# Tb927.7.830, telomerase-associated protein, putative in Trypanosoma brucei

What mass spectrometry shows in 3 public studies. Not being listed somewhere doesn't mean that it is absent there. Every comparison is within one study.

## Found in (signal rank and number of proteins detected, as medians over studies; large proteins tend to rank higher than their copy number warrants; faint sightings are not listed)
- bloodstream form [rank 2000 of 3900 (1 study)]
- cultured cells [rank 2200 of 3600 (1 study)]

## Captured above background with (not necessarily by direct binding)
- eYFP-MVP1 pull-down vs untagged parental control, Brij-36 low salt, in anti-GFP pull-downs from procyclic-form Trypanosoma brucei brucei cells: 4.2-fold (n=3)
- eYFP-MVP1 pull-down vs untagged parental control, Triton X-100 high salt, in anti-GFP pull-downs from procyclic-form Trypanosoma brucei brucei cells: quantified only in eYFP-MVP1 (n=3)
- eYFP-MVP1 pull-down vs untagged parental control, Triton X-100 low salt, in anti-GFP pull-downs from procyclic-form Trypanosoma brucei brucei cells: 2.1-fold (n=3)